== H16_A1926 – DUF1993 domain-containing protein in Cupriavidus necator [Q0KAE4] ==

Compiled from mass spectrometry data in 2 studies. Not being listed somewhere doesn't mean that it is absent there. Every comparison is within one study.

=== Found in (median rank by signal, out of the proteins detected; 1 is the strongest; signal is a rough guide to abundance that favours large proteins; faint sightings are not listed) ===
* cultured cells — no. 870 of 3100 (2 studies, 440 to 1300)

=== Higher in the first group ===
* 5% CO2 vs 0.05% CO2 [Cupriavidus necator H16 strain 2071 autotrophic cultures]: 2.7-fold (n=3)

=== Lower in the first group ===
* dilution rate 0.25 per h vs 0.05 per h, both formate-limited [Cupriavidus necator H16 cells from substrate-limited chemostats]: 2.7-fold (n=4)